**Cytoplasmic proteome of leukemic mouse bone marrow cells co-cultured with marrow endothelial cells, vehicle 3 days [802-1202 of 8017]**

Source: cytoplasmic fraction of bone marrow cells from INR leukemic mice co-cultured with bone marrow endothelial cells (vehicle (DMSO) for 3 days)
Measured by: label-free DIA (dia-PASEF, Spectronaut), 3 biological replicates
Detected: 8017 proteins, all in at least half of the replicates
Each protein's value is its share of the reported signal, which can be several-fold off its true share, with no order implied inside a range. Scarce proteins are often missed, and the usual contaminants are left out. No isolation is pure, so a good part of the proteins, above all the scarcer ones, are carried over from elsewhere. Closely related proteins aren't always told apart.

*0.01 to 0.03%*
ATP-binding cassette sub-family F member 2 (Abcf2); Abl interactor 1 (Abi1): known location: cytoplasm and nucleus; Acetyl-CoA carboxylase 1 (Acaca): known location: cytoplasm and cytosol; Cytoplasmic aconitate hydratase (Aco1): known location: cytoplasm and cytosol; Beta-actin-like protein 2 (Actbl2): known location: cytoplasm and cytoskeleton; Beta-centractin (Actr1b): known location: cytoplasm and cytoskeleton; Adenosine deaminase (Ada): known location: cell membrane and cell junction; Adenosine kinase (Adk): known location: nucleus and cytoplasm; Proteasomal ubiquitin receptor ADRM1 (Adrm1): known location: cytoplasm and nucleus; Aminoacyl tRNA synthase complex-interacting multifunctional protein 2 (Aimp2): known location: cytoplasm and cytosol; AH receptor-interacting protein (Aip): known location: cytoplasm; THO complex subunit 4 (Alyref): known location: nucleus and cytoplasm; N-acetylglucosamine-6-phosphate deacetylase (Amdhd2); Ankyrin repeat domain-containing protein 13A (Ankrd13a): known location: cell membrane and late endosome; AP-1 complex subunit gamma-1 (Ap1g1): known location: Golgi and cytoplasmic vesicle; AP-1 complex subunit mu-1 (Ap1m1): known location: Golgi and cytoplasmic vesicle; AP-2 complex subunit mu (Ap2m1): known location: cell membrane and membrane; AP-3 complex subunit sigma-1 (Ap3s1): known location: Golgi and cytoplasmic vesicle membrane; Acylamino-acid-releasing enzyme (Apeh): known location: cytoplasm; DNA repair nuclease/redox regulator APEX1 (Apex1): known location: nucleus and nucleolus.
ADP-ribosylation factor 5 (Arf5): known location: Golgi and cytoplasm; Rho GTPase-activating protein 17 (Arhgap17): known location: membrane and cytoplasm; Rho GTPase-activating protein 25 (Arhgap25); Rho GTPase-activating protein 30 (Arhgap30): known location: cytoplasmic vesicle; Rho GTPase-activating protein 45 (Arhgap45): known location: cytoplasm and cell projection; Rho guanine nucleotide exchange factor 1 (Arhgef1): known location: cytoplasm and membrane; Rho guanine nucleotide exchange factor 6 (Arhgef6): known location: cell projection and lamellipodium; Rho guanine nucleotide exchange factor 7 (Arhgef7): known location: cell junction and focal adhesion; ADP-ribosylation factor-like protein 2 (Arl2): known location: mitochondrion and cytoplasm; cAMP-regulated phosphoprotein 19 (Arpp19): known location: cytoplasm; Argininosuccinate lyase (Asl); Asparagine synthetase [glutamine-hydrolyzing] (Asns); Copper transport protein ATOX1 (Atox1); ATP synthase F(1) complex catalytic subunit beta, mitochondrial (Atp5f1b): known location: mitochondrion; V-type proton ATPase subunit F (Atp6v1f): known location: cytoplasmic vesicle and secretory vesicle; V-type proton ATPase subunit G 1 (Atp6v1g1): known location: apical cell membrane; Beta-2-microglobulin (B2m): known location: secreted; Large proline-rich protein BAG6 (Bag6): known location: cytoplasm and cytosol; Brain acid soluble protein 1 (Basp1): known location: cell membrane and cell projection; Bcl-2-associated transcription factor 1 (Bclaf1): known location: cytoplasm and nucleus.
Flavin reductase (NADPH) (Blvrb): known location: cytoplasm; BolA-like protein 1 (Bola1): known location: mitochondrion; Transcription factor BTF3 homolog 4 (Btf3l4); Tyrosine-protein kinase BTK (Btk): known location: cytoplasm and cell membrane; Mitotic checkpoint protein BUB3 (Bub3): known location: nucleus and chromosome; Calcium/calmodulin-dependent protein kinase type II subunit delta (Camk2d): known location: cell membrane and sarcolemma; Calpain-2 catalytic subunit (Capn2): known location: cytoplasm and cell membrane; Cysteine--tRNA ligase, cytoplasmic (Cars1): known location: cytoplasm; Caspase-1 (Casp1): known location: cytoplasm and cell membrane; Caspase-7 (Casp7): known location: cytoplasm and cytosol; Calpastatin (Cast); Caveolae-associated protein 1 (Cavin1): known location: membrane and caveola; Leukocyte surface antigen CD47 (Cd47): known location: cell membrane; Cell division cycle 5-like protein (Cdc5l): known location: nucleus and cytoplasm; Cyclin-dependent kinase 12 (Cdk12): known location: nucleus; Cyclin-dependent kinase 2 (Cdk2): known location: cytoplasm and cytoskeleton; CUGBP Elav-like family member 2 (Celf2): known location: nucleus and cytoplasm; Craniofacial development protein 1 (Cfdp1): known location: chromosome and centromere; Anamorsin (Ciapin1): known location: cytoplasm and nucleus; Cytoskeleton-associated protein 5 (Ckap5): known location: cytoplasm and cytoskeleton.
Chloride intracellular channel protein 4 (Clic4): known location: cytoplasm and cytoskeleton; Clathrin interactor 1 (Clint1): known location: cytoplasm and perinuclear region; Methylosome subunit pICln (Clns1a): known location: cytoplasm and cytosol; Clustered mitochondria protein homolog (Cluh): known location: cytoplasm and cytoplasmic granule; CCR4-NOT transcription complex subunit 1 (Cnot1): known location: cytoplasm and p-body; Coatomer subunit epsilon (Cope): known location: cytoplasm and Golgi; COP9 signalosome complex subunit 5 (Cops5): known location: cytoplasm and cytosol; COP9 signalosome complex subunit 7a (Cops7a): known location: cytoplasm and nucleus; COP9 signalosome complex subunit 8 (Cops8): known location: cytoplasm and nucleus; Coronin-1B (Coro1b): known location: cytoplasm and cytoskeleton; Cleavage and polyadenylation specificity factor subunit 6 (Cpsf6): known location: nucleus and nucleoplasm; Cytokine receptor-like factor 3 (Crlf3): known location: cytoplasm; Tyrosine-protein kinase CSK (Csk): known location: cytoplasm and cell membrane; Casein kinase I isoform alpha (Csnk1a1): known location: cytoplasm and cytoskeleton; Casein kinase II subunit alpha (Csnk2a1): known location: nucleus; Casein kinase II subunit beta (Csnk2b): known location: nucleus; Cysteine and glycine-rich protein 1 (Csrp1): known location: nucleus; CTP synthase 1 (Ctps1): known location: cytoplasm and cytosol; Cathepsin B (Ctsb): known location: lysosome and melanosome; Pro-cathepsin H (Ctsh): known location: lysosome.
Cathepsin Z (Ctsz): known location: lysosome; Cullin-2 (Cul2): known location: nucleus; Cullin-3 (Cul3): known location: nucleus and Golgi; Protein CutA (Cuta); Cytoplasmic FMR1-interacting protein 1 (Cyfip1): known location: cytoplasm and perinuclear region; Protein DDI1 homolog 2 (Ddi2): known location: cytoplasm and cytosol; D-dopachrome decarboxylase (Ddt): known location: cytoplasm; Nucleolar RNA helicase 2 (Ddx21): known location: nucleus and nucleolus; Spliceosome RNA helicase Ddx39b (Ddx39b): known location: nucleus and cytoplasm; ATP-dependent RNA helicase DDX42 (Ddx42): known location: cytoplasm and nucleus; Protein DEK (Dek): known location: nucleus; ATP-dependent RNA helicase DHX58 (Dhx58): known location: cytoplasm; ATP-dependent RNA helicase A (Dhx9): known location: nucleus and nucleoplasm; H/ACA ribonucleoprotein complex subunit DKC1 (Dkc1): known location: nucleus and nucleolus; DnaJ homolog subfamily A member 1 (Dnaja1): known location: membrane and cytoplasm; DnaJ homolog subfamily C member 2 (Dnajc2): known location: nucleus and cytoplasm; DnaJ homolog subfamily C member 9 (Dnajc9): known location: nucleus and cytoplasm; Dedicator of cytokinesis protein 8 (Dock8): known location: cytoplasm and cell membrane; Dihydropyrimidinase-related protein 3 (Dpysl3): known location: cytoplasm and cell projection; Cytoplasmic dynein 1 light intermediate chain 1 (Dync1li1): known location: cytoplasm and chromosome.
Endothelial differentiation-related factor 1 (Edf1): known location: cytoplasm and nucleus; 116 kDa U5 small nuclear ribonucleoprotein component (Eftud2): known location: nucleus; Translation initiation factor eIF2B subunit epsilon (Eif2b5): known location: cytoplasm and cytosol; Eukaryotic translation initiation factor 3 subunit J-A (Eif3j1): known location: cytoplasm; ELAV-like protein 1 (Elavl1): known location: cytoplasm and nucleus; Elongin-B (Elob): known location: nucleus; Elongator complex protein 1 (Elp1): known location: cytoplasm and nucleus; Elongator complex protein 3 (Elp3): known location: cytoplasm and nucleus; Gamma-enolase (Eno2): known location: cytoplasm and cell membrane; Epoxide hydrolase 1 (Ephx1): known location: microsome membrane and endoplasmic reticulum; FAS-associated factor 1 (Faf1): known location: nucleus; Protein FAM107B (Fam107b); Constitutive coactivator of PPAR-gamma-like protein 1 (FAM120A): known location: cytoplasm and cell membrane; Fanconi anemia group I protein homolog (Fanci): known location: nucleus and cytoplasm; Peptidyl-prolyl cis-trans isomerase FKBP5 (Fkbp5): known location: cytoplasm and nucleus; Protein flightless-1 homolog (Flii): known location: nucleus and cytoplasm; Formin-like protein 1 (Fmnl1): known location: cytoplasm and cell membrane; Formin-binding protein 1 (Fnbp1): known location: cytoplasm and cytoskeleton; Ferritin heavy chain (Fth1): known location: cytoplasm and cytoplasmic vesicle; Guanylate-binding protein 3 (Gbp3): known location: cytoplasm and perinuclear region.
Glutamate--cysteine ligase regulatory subunit (Gclm); Guanine deaminase (Gda); Glutamine--fructose-6-phosphate aminotransferase [isomerizing] 1 (Gfpt1); GDP-L-fucose synthase (Gfus); DNA replication complex GINS protein PSF1 (Gins1): known location: nucleus and chromosome; ARF GTPase-activating protein GIT1 (Git1): known location: cytoplasm and presynapse; ARF GTPase-activating protein GIT2 (Git2); Beta-galactosidase (Glb1): known location: lysosome; Glutaredoxin-1 (Glrx): known location: cytoplasm; Ganglioside GM2 activator (Gm2a): known location: lysosome; GDP-mannose 4,6 dehydratase (Gmds); Mannose-1-phosphate guanylyltransferase catalytic subunit beta (Gmppb): known location: cytoplasm; Guanine nucleotide-binding protein G(I)/G(S)/G(T) subunit beta-2 (Gnb2): known location: cytoplasm and perinuclear region; Guanine nucleotide-binding protein G(I)/G(S)/G(O) subunit gamma-12 (Gng12): known location: cell membrane; Glucosamine-6-phosphate deaminase 1 (Gnpda1): known location: cytoplasm; N-acetylglucosamine-6-sulfatase (Gns): known location: lysosome; COP9 signalosome complex subunit 1 (Gps1): known location: cytoplasm and nucleus; Phospholipid hydroperoxide glutathione peroxidase GPX4 (Gpx4): known location: mitochondrion and cytoplasm; GTP-binding protein 1 (Gtpbp1): known location: cytoplasm; Glycogen [starch] synthase, muscle (Gys1).
Histone acetyltransferase type B catalytic subunit (Hat1): known location: nucleus and mitochondrion; Host cell factor 1 (Hcfc1): known location: nucleus and cytoplasm; Histone deacetylase 1 (Hdac1): known location: nucleus; Haloacid dehalogenase-like hydrolase domain-containing protein 2 (Hdhd2); Hexokinase-2 (Hk2): known location: mitochondrion and cytoplasm; High mobility group protein B3 (Hmgb3): known location: nucleus and chromosome; Heterogeneous nuclear ribonucleoprotein H2 (Hnrnph2): known location: nucleus and nucleoplasm; Heterogeneous nuclear ribonucleoprotein U-like protein 2 (Hnrnpul2): known location: nucleus; Hippocalcin-like protein 1 (Hpcal1): known location: membrane; Histone PARylation factor 1 (Hpf1): known location: chromosome and nucleus; Heat shock 70 kDa protein 14 (Hspa14): known location: cytoplasm and cytosol; Heat shock 70 kDa protein 1-like (Hspa1l); Stress-70 protein, mitochondrial (Hspa9): known location: mitochondrion and nucleus; E3 ubiquitin-protein ligase HUWE1 (Huwe1): known location: cytoplasm and nucleus; Huntingtin-interacting protein K (Hypk): known location: nucleus and cytoplasm; Pro-interleukin-16 (Il16): known location: secreted and cytoplasm; Importin-9 (Ipo9): known location: cytoplasm and nucleus; Ras GTPase-activating-like protein IQGAP2 (Iqgap2); Interferon regulatory factor 2-binding protein 2 (Irf2bp2): known location: cytoplasm and nucleus; Isochorismatase domain-containing protein 1 (Isoc1).
Integrin beta-1 (Itgb1): known location: cell membrane and cell projection; Inosine triphosphate pyrophosphatase (Itpa): known location: cytoplasm; Influenza virus NS1A-binding protein homolog (Ivns1abp): known location: cytoplasm and cytoskeleton; Voltage-gated potassium channel subunit beta-2 (Kcnab2): known location: cytoplasm and membrane; BTB/POZ domain-containing protein KCTD12 (Kctd12): known location: presynaptic cell membrane and postsynaptic cell membrane; Kinesin-1 heavy chain (Kif5b): known location: cytoplasm and cytoskeleton; Importin subunit alpha-1 (Kpna2): known location: cytoplasm and nucleus; Importin subunit alpha-4 (Kpna3): known location: cytoplasm and nucleus; Importin subunit alpha-3 (Kpna4): known location: cytoplasm and nucleus; Endoribonuclease LACTB2 (Lactb2): known location: mitochondrion; Lysosome-associated membrane glycoprotein 1 (Lamp1): known location: lysosome and endosome membrane; Glutathione S-transferase LANCL1 (Lancl1): known location: cytoplasm and cell membrane; Cytosol aminopeptidase (Lap3): known location: cytoplasm; Galectin-3 (Lgals3): known location: cytoplasm and nucleus; Galectin-3-binding protein (Lgals3bp): known location: secreted and extracellular space; Legumain (Lgmn): known location: lysosome; DNA ligase 1 (Lig1): known location: nucleus; Leucine-rich repeat flightless-interacting protein 1 (Lrrfip1): known location: nucleus and cytoplasm; U6 snRNA-associated Sm-like protein LSm4 (Lsm4): known location: nucleus; U6 snRNA-associated Sm-like protein LSm6 (Lsm6): known location: cytoplasm and nucleus.
Luc7-like protein 3 (Luc7l3): known location: nucleus; Acyl-protein thioesterase 2 (Lypla2): known location: cytoplasm; Microtubule-actin cross-linking factor 1, isoforms 1/2/3/4 (Macf1): known location: cytoplasm and cytoskeleton; Mitotic spindle assembly checkpoint protein MAD2A (Mad2l1): known location: nucleus and chromosome; Protein mago nashi homolog (Magoh): known location: nucleus and cytoplasm; Microtubule-associated protein 1 light chain 3 beta (Map1lc3b): known location: cytoplasmic vesicle and autophagosome membrane; Dual specificity mitogen-activated protein kinase kinase 1 (Map2k1): known location: cytoplasm and cytoskeleton; Dual specificity mitogen-activated protein kinase kinase 2 (Map2k2): known location: cytoplasm and membrane; Microtubule-associated protein 4 (Map4): known location: cytoplasm and cytoskeleton; MAP kinase-activated protein kinase 3 (Mapkapk3): known location: nucleus and cytoplasm; Muscleblind-like protein 1 (Mbnl1): known location: nucleus and cytoplasm; Protein MEMO1 (Memo1); [F-actin]-monooxygenase MICAL1 (Mical1): known location: cytoplasm and cytoskeleton; Mixed lineage kinase domain-like protein (Mlkl): known location: cytoplasm and cell membrane; MOB kinase activator 1B (Mob1b/Mob1a): known location: cytoplasm and nucleus; mRNA turnover protein 4 homolog (Mrto4): known location: nucleus and nucleolus; DNA mismatch repair protein Msh6 (Msh6): known location: nucleus and chromosome; Mitochondrial peptide methionine sulfoxide reductase (Msra): known location: mitochondrion and cytoplasm; Protein misato homolog 1 (Msto1): known location: mitochondrion and cytoplasm; Exosome RNA helicase MTR4 (Mtrex): known location: nucleus and nucleoplasm.
Diphosphomevalonate decarboxylase (Mvd): known location: cytoplasm; Major vault protein (Mvp): known location: cytoplasm and nucleus; Myb-binding protein 1A (Mybbp1a): known location: nucleus and nucleolus; c-Myc-binding protein (Mycbp): known location: cytoplasm and nucleus; Unconventional myosin-XVIIIa (Myo18a): known location: Golgi and cytoplasm; Unconventional myosin-Ic (Myo1c): known location: cytoplasm and nucleus; N-alpha-acetyltransferase 10 (Naa10): known location: cytoplasm and nucleus; N-alpha-acetyltransferase 50 (Naa50): known location: cytoplasm and nucleus; Alpha-soluble NSF attachment protein (Napa): known location: cell membrane; Arylamine N-acetyltransferase 2 (Nat2): known location: cytoplasm; NAD(P)H-hydrate epimerase (Naxe): known location: mitochondrion and secreted; Nuclear cap-binding protein subunit 1 (Ncbp1): known location: nucleus and cytoplasm; Nck-associated protein 1-like (Nckap1l): known location: membrane and cytoplasm; Adaptin ear-binding coat-associated protein 2 (Necap2): known location: cytoplasmic vesicle and clathrin-coated vesicle membrane; E3 ubiquitin-protein ligase NEDD4 (Nedd4): known location: cytoplasm and nucleus; Ubiquitin-like protein NEDD8 (Nedd8): known location: nucleus; Serine/threonine-protein kinase Nek7 (Nek7): known location: nucleus and cytoplasm; Omega-amidase NIT2 (Nit2): known location: cytoplasm; Nucleolar and coiled-body phosphoprotein 1 (Nolc1): known location: nucleus and nucleolus; Nucleolar protein 56 (Nop56): known location: nucleus and nucleolus.
Nucleolar protein 58 (Nop58): known location: nucleus and nucleolus; Puromycin-sensitive aminopeptidase (Npepps): known location: cytoplasm and cytosol; NAD(P)H dehydrogenase [quinone] 1 (Nqo1): known location: cytoplasm and cytosol; Ribosyldihydronicotinamide dehydrogenase [quinone] (Nqo2): known location: cytoplasm; Nardilysin (Nrdc): known location: mitochondrion and cell projection; Nuclear ubiquitous casein and cyclin-dependent kinase substrate 1 (Nucks1): known location: nucleus and chromosome; NudC domain-containing protein 2 (Nudcd2): known location: chromosome and centromere; Diphosphoinositol polyphosphate phosphohydrolase 1 (Nudt3): known location: cytoplasm and nucleus; Nuclear mitotic apparatus protein 1 (Numa1): known location: nucleus and nucleoplasm; Nuclear RNA export factor 1 (Nxf1): known location: nucleus and nucleoplasm; 2'-5'-oligoadenylate synthase-like protein 1 (Oasl1): known location: nucleus and nucleolus; Ornithine aminotransferase, mitochondrial (Oat): known location: mitochondrion; UDP-N-acetylglucosamine--peptide N-acetylglucosaminyltransferase 110 kDa subunit (Ogt): known location: cytoplasm and nucleus; P2R1A-PPP2R2A-interacting phosphatase regulator 1 (Pabir1): known location: nucleus and cytoplasm; Peroxisomal N(1)-acetyl-spermine/spermidine oxidase (Paox): known location: peroxisome and cytoplasm; Poly [ADP-ribose] polymerase 1 (Parp1): known location: chromosome and nucleus; Gamma-parvin (Parvg): known location: cell junction and focal adhesion; Protein PBDC1 (Pbdc1); Protein-L-isoaspartate(D-aspartate) O-methyltransferase (Pcmt1): known location: cytoplasm and cytosol; Protein disulfide-isomerase A4 (Pdia4): known location: endoplasmic reticulum and melanosome.
Pyridoxal-dependent decarboxylase domain-containing protein 1 (Pdxdc1); Pyridoxal kinase (Pdxk): known location: cytoplasm and cytosol; Prefoldin subunit 5 (Pfdn5): known location: nucleus; Phosphopentomutase (Pgm2): known location: cytoplasm and cytosol; Membrane-associated progesterone receptor component 2 (Pgrmc2): known location: membrane and nucleus; Peptidyl-prolyl cis-trans isomerase NIMA-interacting 1 (Pin1): known location: nucleus and cytoplasm; Putative phospholipase B-like 2 (Plbd2): known location: lysosome; Pyridoxal phosphate homeostasis protein (Plpbp); DNA polymerase alpha catalytic subunit (Pola1): known location: nucleus and cytoplasm; DNA polymerase delta catalytic subunit (Pold1): known location: nucleus; Amidophosphoribosyltransferase (Ppat); Peptidyl-prolyl cis-trans isomerase B (Ppib): known location: endoplasmic reticulum and melanosome; Serine/threonine-protein phosphatase PP1-beta catalytic subunit (Ppp1cb): known location: cytoplasm and nucleus; Serine/threonine-protein phosphatase PP1-gamma catalytic subunit (Ppp1cc): known location: cytoplasm and nucleus; Serine/threonine-protein phosphatase 2A 56 kDa regulatory subunit gamma isoform (Ppp2r5c): known location: nucleus and chromosome; Serine/threonine-protein phosphatase 6 regulatory subunit 1 (Ppp6r1): known location: cytoplasm; 5'-AMP-activated protein kinase catalytic subunit alpha-1 (Prkaa1): known location: cytoplasm and nucleus; cAMP-dependent protein kinase type II-beta regulatory subunit (Prkar2b): known location: cytoplasm and cell membrane; Protein kinase C delta type (Prkcd): known location: cytoplasm and perinuclear region; Protein arginine N-methyltransferase 5 (Prmt5): known location: cytoplasm and nucleus.
U4/U6 small nuclear ribonucleoprotein Prp31 (Prpf31): known location: nucleus and cajal body; Pre-mRNA-processing factor 40 homolog A (Prpf40a): known location: nucleus; Pre-mRNA-processing-splicing factor 8 (Prpf8): known location: nucleus; Ribose-phosphate pyrophosphokinase 2 (Prps2); Phosphoribosyl pyrophosphate synthase-associated protein 1 (Prpsap1); Phosphoribosyl pyrophosphate synthase-associated protein 2 (Prpsap2); Protein PRRC1 (Prrc1): known location: Golgi and cytoplasm; Protein PRRC2C (Prrc2c): known location: cytoplasm and stress granule; 26S proteasome non-ATPase regulatory subunit 9 (Psmd9); Proteasome assembly chaperone 1 (Psmg1): known location: cytoplasm and endoplasmic reticulum; Proteasome assembly chaperone 3 (Psmg3); Prostaglandin E synthase 3 (Ptges3): known location: cytoplasm; Transcriptional activator protein Pur-alpha (Pura): known location: nucleus; Pseudouridylate synthase 7 homolog (Pus7): known location: nucleus; Partner of Y14 and mago (Pym1): known location: cytoplasm and nucleus; Ras-related protein Rab-19 (Rab19): known location: cell membrane; Ras-related protein Rab-1B (Rab1b): known location: cytoplasm and membrane; Ras-related protein Rab-5C (Rab5c): known location: cell membrane and early endosome membrane; RNA-binding protein Raly (Raly): known location: nucleus; Ran-binding protein 3 (Ranbp3): known location: cytoplasm and nucleus.
Ran GTPase-activating protein 1 (Rangap1): known location: cytoplasm and nucleus; Ras-related protein Rap-1b (Rap1b): known location: cell membrane and cytoplasm; Rap1 GTPase-GDP dissociation stimulator 1 (Rap1gds1): known location: cytoplasm and cytosol; Serine hydrolase RBBP9 (Rbbp9); CapZ-interacting protein (Rcsd1); Replication factor C subunit 5 (Rfc5): known location: nucleus; Rho-related GTP-binding protein RhoG (Rhog): known location: cell membrane; 2-iminobutanoate/2-iminopropanoate deaminase (Rida): known location: cytoplasm and nucleus; Receptor-interacting serine/threonine-protein kinase 1 (Ripk1): known location: cytoplasm and cell membrane; E3 ubiquitin-protein ligase RNF213 (Rnf213): known location: cytoplasm and cytosol; Aminopeptidase B (Rnpep): known location: secreted; Replication protein A 70 kDa DNA-binding subunit (Rpa1): known location: nucleus and pml body; Replication protein A 32 kDa subunit (Rpa2): known location: nucleus and pml body; Replication protein A 14 kDa subunit (Rpa3): known location: nucleus; Ribulose-phosphate 3-epimerase (Rpe); Ribosomal protein eL22-like 1 (Rpl22l1); Large ribosomal subunit protein eL42 (Rpl36a): known location: cytoplasm; Large ribosomal subunit protein eL43 (Rpl37a): known location: cytoplasm; Large ribosomal subunit protein eL39 (Rpl39): known location: cytoplasm; Large ribosomal subunit protein uL3-like (Rpl3l).
Small ribosomal subunit protein eS27-like (Rps27l); Ribosomal RNA-processing protein 7 homolog A (Rrp7a): known location: nucleus and nucleolus; Protein S100-A13 (S100a13): known location: cytoplasm and secreted; Deoxynucleoside triphosphate triphosphohydrolase SAMHD1 (Samhd1): known location: nucleus and chromosome; Small COPII coat GTPase SAR1A (Sar1a): known location: endoplasmic reticulum and Golgi; SAP domain-containing ribonucleoprotein (Sarnp): known location: nucleus; Spliceosome associated factor 3, U4/U6 recycling protein (Sart3): known location: nucleus and nucleoplasm; Selenocysteine lyase (Scly): known location: cytoplasm and cytosol; Splicing regulator SDE2 (Sde2): known location: nucleus and cytoplasm; Protein transport protein Sec23B (Sec23b): known location: cytoplasmic vesicle and copii-coated vesicle membrane; SEC23-interacting protein (Sec23ip): known location: cytoplasmic vesicle and copii-coated vesicle membrane; Protein transport protein Sec61 subunit gamma (Sec61g): known location: endoplasmic reticulum; Septin-11 (Septin11): known location: cytoplasm and cytoskeleton; Leukocyte elastase inhibitor A (Serpinb1a): known location: secreted and cytoplasm; Serpin B6 (Serpinb6): known location: cytoplasm; Serpin H1 (Serpinh1): known location: endoplasmic reticulum; Splicing factor 3A subunit 1 (Sf3a1): known location: nucleus; Splicing factor 3A subunit 3 (Sf3a3): known location: nucleus; Small glutamine-rich tetratricopeptide repeat-containing protein alpha (Sgta): known location: cytoplasm and nucleus; Src kinase-associated phosphoprotein 2 (Skap2): known location: cytoplasm.
S-phase kinase-associated protein 1 (Skp1); Structural maintenance of chromosomes protein 1A (Smc1a): known location: nucleus and chromosome; Structural maintenance of chromosomes protein 2 (Smc2): known location: nucleus and cytoplasm; Structural maintenance of chromosomes protein 4 (Smc4): known location: nucleus and cytoplasm; Spermine synthase (Sms); WD40 repeat-containing protein SMU1 (Smu1): known location: cytoplasm and nucleus; U5 small nuclear ribonucleoprotein 200 kDa helicase (Snrnp200): known location: nucleus; Sorting nexin-12 (Snx12): known location: membrane; Sorting nexin-6 (Snx6): known location: early endosome membrane and cytoplasmic vesicle; Superoxide dismutase [Cu-Zn] (Sod1): known location: cytoplasm and nucleus; Superoxide dismutase [Mn], mitochondrial (Sod2): known location: mitochondrion; Sperm-associated antigen 7 (Spag7): known location: nucleus; Signal recognition particle 14 kDa protein (Srp14): known location: cytoplasm; Signal recognition particle subunit SRP54 (Srp54): known location: nucleus and cytoplasm; Serine/arginine repetitive matrix protein 2 (Srrm2): known location: nucleus; Serine/arginine-rich splicing factor 5 (Srsf5): known location: nucleus; Serine/arginine-rich splicing factor 9 (Srsf9): known location: nucleus; FACT complex subunit SSRP1 (Ssrp1): known location: nucleus and chromosome; Signal transducer and activator of transcription 1 (Stat1): known location: cytoplasm and nucleus; Signal transducer and activator of transcription 5B (Stat5b): known location: cytoplasm and nucleus.
Serine/threonine-protein kinase 24 (Stk24): known location: cytoplasm and nucleus; Serine/threonine-protein kinase 26 (Stk26): known location: cytoplasm and Golgi; Serine/threonine-protein kinase 3 (Stk3): known location: cytoplasm and nucleus; Stomatin (Stom): known location: cell membrane and cytoplasm; Syntaxin-binding protein 2 (Stxbp2); FACT complex subunit SPT16 (Supt16h): known location: nucleus and chromosome; Switch-associated protein 70 (Swap70): known location: cytoplasm and cell membrane; Tyrosine-protein kinase SYK (Syk): known location: cell membrane and cytoplasm; TAR DNA-binding protein 43 (Tardbp): known location: nucleus and cytoplasm; TBC1 domain family member 15 (Tbc1d15): known location: cytoplasm; Tubulin-specific chaperone A (Tbca): known location: cytoplasm and cytoskeleton; Tubulin-folding cofactor B (Tbcb): known location: cytoplasm and cytoskeleton; Treacle protein (Tcof1): known location: nucleus and nucleolus; tRNA (32-2'-O)-methyltransferase regulator THADA (Thada); Thimet oligopeptidase (Thop1): known location: cytoplasm; Thyroid hormone receptor-associated protein 3 (Thrap3): known location: nucleus and nucleoplasm; THUMP domain-containing protein 1 (Thumpd1); Tight junction protein 2 (Tjp2): known location: cell junction and adherens junction; Thymosin beta-10 (Tmsb10): known location: cytoplasm and cytoskeleton; Transportin-3 (Tnpo3): known location: nucleus and cytoplasm.
Mitochondrial import receptor subunit TOM34 (Tomm34): known location: cytoplasm and mitochondrion; Tumor protein D54 (Tpd52l2); Trafficking protein particle complex subunit 12 (Trappc12): known location: endoplasmic reticulum and nucleus; Trafficking protein particle complex subunit 3 (Trappc3): known location: Golgi and endoplasmic reticulum; tRNA (uracil-5-)-methyltransferase homolog A (Trmt2a): known location: cytoplasm and cytosol; Translin (Tsn): known location: cytoplasm and nucleus; Translin-associated protein X (Tsnax): known location: cytoplasm and perinuclear region; Tetratricopeptide repeat protein 1 (Ttc1); Tubulin--tyrosine ligase-like protein 12 (Ttll12): known location: cytoplasm and midbody; Tubulin alpha chain-like 3 (Tubal3): known location: cytoplasm and cytoskeleton; Tubulin beta-6 chain (Tubb6): known location: cytoplasm and cytoskeleton; Speckle targeted PIP5K1A-regulated poly(A) polymerase (Tut1): known location: nucleus and nucleolus; Twinfilin-1 (Twf1): known location: cytoplasm and cytoskeleton; Thioredoxin domain-containing protein 17 (Txndc17): known location: cytoplasm; Ubiquitin-like modifier-activating enzyme 1 Y (Uba1y); Ubiquitin-like modifier-activating enzyme 6 (Uba6); Ubiquitin-associated protein 2 (Ubap2): known location: nucleus and chromosome; Ubiquitin-associated protein 2-like (Ubap2l): known location: nucleus and chromosome; Ubiquitin conjugation factor E4 B (Ube4b): known location: cytoplasm and nucleus; Ubiquitin-like protein 4A (Ubl4a): known location: cytoplasm and cytosol.
E3 ubiquitin-protein ligase UBR4 (Ubr4): known location: cytoplasm and cytoskeleton; UBX domain-containing protein 1 (Ubxn1): known location: cytoplasm; Ubiquitin recognition factor in ER-associated degradation protein 1 (Ufd1): known location: nucleus and cytoplasm; Protein unc-119 homolog B (Unc119b): known location: cell projection and cilium; General vesicular transport factor p115 (Uso1): known location: cytoplasm and cytosol; Ubiquitin carboxyl-terminal hydrolase 39 (Usp39): known location: nucleus; Ubiquitin carboxyl-terminal hydrolase 47 (Usp47): known location: cytoplasm; Ubiquitin carboxyl-terminal hydrolase 9X (Usp9x): known location: cytoplasm and cytosol; Small subunit processome component 20 homolog (Utp20): known location: nucleus and nucleolus; Prefoldin subunit 3 (Vbp1): known location: cytoplasm and nucleus; Vacuolar protein-sorting-associated protein 25 (Vps25): known location: cytoplasm and endosome membrane; Vacuolar protein sorting-associated protein 29 (Vps29): known location: cytoplasm and membrane; Vacuolar protein sorting-associated protein 52 homolog (Vps52): known location: Golgi and endosome membrane; Serine/threonine-protein kinase VRK1 (Vrk1): known location: nucleus and cytoplasm; Actin nucleation-promoting factor WAS (Was): known location: cytoplasm and cytoskeleton; Actin-binding protein WASF2 (Wasf2): known location: cytoplasm and cytoskeleton; WW domain-binding protein 2 (Wbp2): known location: cytoplasm and nucleus; Methylosome protein WDR77 (Wdr77): known location: nucleus and cytoplasm; 5'-3' exoribonuclease 2 (Xrn2): known location: nucleus and nucleolus; Protein archease (Zbtb8os).
Zinc finger protein ZPR1 (Zpr1): known location: nucleus and cytoplasm.